# Nitrososphaera viennensis NVIE_012200, 40-residue YVTN family beta-propeller repeat protein

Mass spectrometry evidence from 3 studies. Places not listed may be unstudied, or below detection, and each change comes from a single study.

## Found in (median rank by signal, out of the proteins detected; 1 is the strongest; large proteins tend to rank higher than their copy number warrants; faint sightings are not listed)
cultured cells | rank 110 of 1100 (2 studies, 73 to 140)

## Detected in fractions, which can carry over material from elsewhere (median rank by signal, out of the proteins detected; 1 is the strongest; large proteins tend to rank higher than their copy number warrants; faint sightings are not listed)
cultured cells, membranes | rank 43 of 530 (1 study)

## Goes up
Nitrososphaera viennensis strain EN76 cultures | 0.1 mM vs 2 mM inorganic carbon, with catalase | 1.6x (n=9)